**Proteins of brown trout (Salmo trutta) coelomic fluid at ovulation (1 to 186 of 560)**

Coelomic fluid was collected from individual ovulated brown trout females and analysed by label-free shotgun proteomics. As in other salmonids, eggs released into the body cavity at ovulation remain viable in this fluid for an extended period.

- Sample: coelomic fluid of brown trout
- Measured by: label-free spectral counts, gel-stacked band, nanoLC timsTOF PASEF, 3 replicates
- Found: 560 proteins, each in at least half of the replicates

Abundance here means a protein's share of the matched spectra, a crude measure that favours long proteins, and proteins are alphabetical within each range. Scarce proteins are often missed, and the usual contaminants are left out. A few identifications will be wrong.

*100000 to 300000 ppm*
Id	Protein name
XP_029606225.1	vitellogenin

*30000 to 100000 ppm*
Id	Protein name
XP_029553400.1	serum albumin 2
XP_029581763.1	serotransferrin-1 isoform X1
XP_029593030.1	complement C3

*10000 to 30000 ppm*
Id	Name
XP_029564025.1	histidine-rich glycoprotein-like
XP_029568246.1	hemopexin-like isoform X1
XP_029570646.1	apolipoprotein A-I-1
XP_029574722.1	alpha-1-antitrypsin homolog
XP_029590045.1	apolipoprotein B-100-like isoform X1
XP_029594187.1	complement C4-like isoform X1
XP_029597358.1	uncharacterized protein LOC115179765 isoform X1
XP_029597560.1	hemopexin-like
XP_029613059.1	fibronectin-like isoform X2
XP_029628709.1	alpha-2-macroglobulin-like

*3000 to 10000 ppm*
Id	Protein
XP_029548021.1	complement component C9
XP_029549178.1	inter-alpha-trypsin inhibitor heavy chain H3-like
XP_029551564.1	antithrombin-III-like
XP_029552447.1	zona pellucida sperm-binding protein 4-like
XP_029557338.1	complement factor B-like
XP_029562158.1	vitellogenin-like
XP_029563933.1	coagulation factor XIII B chain-like isoform X2
XP_029563938.1	complement factor H-like
XP_029564022.1	ceruloplasmin
XP_029569070.1	apolipoprotein B-100
XP_029570814.1	alpha-2-macroglobulin-like isoform X2
XP_029570953.1	complement C4-B-like
XP_029572274.1	complement component C7
XP_029578186.1	complement C5 isoform X2
XP_029580159.1	filamin-A-like
XP_029581767.1	serotransferrin-2-like isoform X2
XP_029586907.1	complement factor D-like
XP_029589601.1	plasminogen-like isoform X1
XP_029592751.1	apolipoprotein Eb-like
XP_029593633.1	complement C3-like
XP_029595049.1	venom factor-like
XP_029595960.1	beta-2-glycoprotein 1-like
XP_029596517.1	fibronectin-like isoform X2
XP_029596587.1	uncharacterized protein LOC115179321 isoform X1
XP_029598289.1	inter-alpha-trypsin inhibitor heavy chain H2-like
XP_029599923.1	ectonucleotide pyrophosphatase/phosphodiesterase family member 2-like
XP_029602308.1	scavenger receptor cysteine-rich type 1 protein M130-like
XP_029603576.1	actin, cytoplasmic 1
XP_029605752.1	fibrinogen gamma chain-like
XP_029605879.1	plasma protease C1 inhibitor-like isoform X1
XP_029606860.1	kininogen-1-like
XP_029608227.1	catechol O-methyltransferase domain-containing protein 1-like
XP_029609479.1	sex hormone-binding globulin-like
XP_029610443.1	collagen alpha-1(XII) chain-like isoform X7
XP_029610529.1	complement factor I
XP_029610661.1	fibrinogen beta chain
XP_029613692.1	carboxylesterase 5A-like isoform X1
XP_029614494.1	zona pellucida sperm-binding protein 3-like
XP_029614534.1	zona pellucida sperm-binding protein 4-like
XP_029618193.1	hibernation-specific plasma protein HP-55-like
XP_029618244.1	low-density lipoprotein receptor-related protein 2-like
XP_029620997.1	angiotensinogen
XP_029621851.1	plasma protease C1 inhibitor-like isoform X1
XP_029622889.1	prothrombin-like
XP_029625122.1	complement component C6 isoform X1
XP_029625891.1	complement factor B-like
XP_029628526.1	apolipoprotein A-I
XP_029628711.1	alpha-2-macroglobulin-like isoform X2
XP_029632531.1	complement C3-like

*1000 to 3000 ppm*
Gene or accession	Protein name
XP_029545689.1	cartilage acidic protein 1-like
XP_029552267.1	lipocalin-like
XP_029553418.1	malate dehydrogenase, cytoplasmic-like
XP_029554453.1	uncharacterized protein LOC115153300 isoform X1
XP_029555969.1	hypoxia up-regulated protein 1-like
XP_029556426.1	alpha-2-antiplasmin-like
XP_029557747.1	nidogen-1
XP_029558640.1	follistatin-related protein 1-like
XP_029558873.1	coagulation factor V
XP_029559865.1	vitamin K-dependent protein C
XP_029561295.1	complement C3-like isoform X1
XP_029561332.1	putative leucine-rich repeat-containing protein DDB_G0290503 isoform X1
XP_029561470.1	retinol-binding protein 4-B
XP_029564021.1	alpha-2-HS-glycoprotein-like
XP_029564426.1	protein AMBP-like
XP_029565343.1	complement component C7-like
XP_029567550.1	plastin-2
XP_029568066.1	C-reactive protein-like
XP_029569293.1	protein Z-dependent protease inhibitor-like
XP_029570651.1	complement C2-like
XP_029570704.1	alpha-actinin-4-like isoform X1
XP_029570849.1	alpha-2-macroglobulin-like
XP_029573433.1	low-density lipoprotein receptor-related protein 2-like isoform X1
XP_029574286.1	matrix metalloproteinase-9-like
XP_029574692.1	45 kDa calcium-binding protein
XP_029575089.1	complement receptor type 2-like
XP_029575394.1	complement C1s-B subcomponent-like
XP_029575513.1	perlwapin-like isoform X1
XP_029576885.1	72 kDa type IV collagenase-like
XP_029577599.1	haptoglobin-like
XP_029577643.1	B-cadherin-like isoform X1
XP_029578212.1	heparin cofactor 2-like
XP_029578632.1	basement membrane-specific heparan sulfate proteoglycan core protein-like isoform X1
XP_029578997.1	sushi, von Willebrand factor type A, EGF and pentraxin domain-containing protein 1-like isoform X1
XP_029581112.1	complement component C8 beta chain
XP_029582179.1	alpha-2-HS-glycoprotein-like
XP_029582188.1	coagulation factor XIII B chain-like isoform X1
XP_029582537.1	collagen alpha-1(VI) chain
XP_029583066.1	heme-binding protein 2-like
XP_029583070.1	alpha-2-macroglobulin-like isoform X4
XP_029583356.1	nucleoside diphosphate kinase A-like
XP_029583513.1	complement C1q-like protein 2
XP_029583672.1	hemoglobin subunit beta-like
XP_029583673.1	hemoglobin subunit beta-1
XP_029586159.1	thrombospondin-1-like
XP_029588229.1	biotinidase-like
XP_029589728.1	protein LEG1 homolog
XP_029590031.1	apolipoprotein B-100-like
XP_029590120.1	cerebellin-2-like
XP_029591347.1	ectonucleotide pyrophosphatase/phosphodiesterase family member 2-like
XP_029591813.1	alpha-N-acetylgalactosaminide alpha-2,6-sialyltransferase 1-like
XP_029592785.1	fucolectin-5-like isoform X1
XP_029593018.1	complement C3-like
XP_029595270.1	protein disulfide-isomerase-like
XP_029595961.1	beta-2-glycoprotein 1-like isoform X1
XP_029596132.1	complement C3-like
XP_029597404.1	UDP-glucose:glycoprotein glucosyltransferase 1-like isoform X1
XP_029597671.1	lumican-like isoform X1
XP_029599748.1	microfibril-associated glycoprotein 4-like
XP_029600379.1	apolipoprotein Eb-like
XP_029606561.1	gelsolin-like
XP_029607594.1	protein disulfide-isomerase A3-like
XP_029607829.1	plasminogen-like
XP_029608577.1	multiple inositol polyphosphate phosphatase 1-like
XP_029608653.1	heme-binding protein 2-like
XP_029608894.1	protein LEG1 homolog
XP_029609267.1	hyaluronan-binding protein 2
XP_029613025.1	coagulation factor VII-like
XP_029614154.1	protein disulfide-isomerase A3-like
XP_029614855.1	uromodulin-like
XP_029615273.1	endoplasmin-like
XP_029615591.1	L-rhamnose-binding lectin CSL1
XP_029617753.1	microfibril-associated glycoprotein 4-like
XP_029618884.1	transcobalamin-2-like isoform X1
XP_029619662.1	serum albumin 2-like
XP_029621110.1	fibulin-7-like isoform X1
XP_029622553.1	versican core protein-like
XP_029623036.1	B-cadherin-like
XP_029625240.1	endoplasmic reticulum chaperone BiP
XP_029626321.1	mucin-5AC-like
XP_029627577.1	neutral alpha-glucosidase AB-like isoform X1
XP_029628665.1	vitamin K-dependent protein S-like
XP_029628860.1	complement C4-like
XP_029631718.1	pulmonary surfactant-associated protein D-like
XP_029632446.1	ladderlectin-like
XP_029632532.1	nidogen-1-like
XP_029632683.1	beta-2-glycoprotein 1-like

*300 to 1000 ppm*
Id	Protein
XP_029547128.1	alpha-2-antiplasmin-like isoform X1
XP_029550329.1	inter-alpha-trypsin inhibitor heavy chain H3-like
XP_029550929.1	14-3-3 protein beta/alpha
XP_029555203.1	integrin beta-1-like isoform X1
XP_029555933.1	coagulation factor XIII A chain-like
XP_029557903.1	fibronectin-like
XP_029561474.1	elongation factor 2-like
XP_029562417.1	antithrombin-III-like
XP_029562859.1	muellerian-inhibiting factor
XP_029563224.1	kininogen-1-like
XP_029563506.1	proteoglycan 4-like isoform X1
XP_029565685.1	uncharacterized protein LOC115159778
XP_029571153.1	alpha-2-antiplasmin-like
XP_029574235.1	enolase-like isoform X1
XP_029583278.1	collagen alpha-1(I) chain-like
XP_029585979.1	protein Z-dependent protease inhibitor-like
XP_029589249.1	protein Z-dependent protease inhibitor-like
XP_029589948.1	heat shock protein HSP 90-beta
XP_029590060.1	leucine-rich alpha-2-glycoprotein-like
XP_029590146.1	uncharacterized protein LOC115175101 isoform X1
XP_029592752.1	apolipoprotein A-IV-like
XP_029596271.1	coagulation factor VII-like
XP_029598511.1	calumenin-A isoform X1
XP_029600450.1	beta-enolase
XP_029604303.1	cathepsin D-like
XP_029606910.1	sulfhydryl oxidase 1-like
XP_029612298.1	phospholipase A2 inhibitor 31 kDa subunit-like
XP_029613610.1	cholesteryl ester transfer protein-like
XP_029615413.1	beta-hexosaminidase subunit alpha-like isoform X1
XP_029615704.1	calcium/calmodulin-dependent protein kinase type II delta 1 chain isoform X1
XP_029619139.1	putative aminopeptidase W07G4.4
XP_029628746.1	alpha-2-macroglobulin-like isoform X1
XP_029628825.1	coagulation factor X-like
XP_029630442.1	hepatocyte growth factor-like protein
XP_029631945.1	inter-alpha-trypsin inhibitor heavy chain H3-like isoform X1
XP_029632069.1	WD repeat-containing protein 1-like

Vitellogenin, serum albumin 2, serotransferrin-1 and complement C3 head the list, followed by apolipoproteins, hemopexins and fibronectin. Many complement components and coagulation factors are detected, as are zona pellucida sperm-binding proteins, components of the egg envelope. Values are length-normalised spectral-count shares of all detected protein (NSAF), not absolute amounts.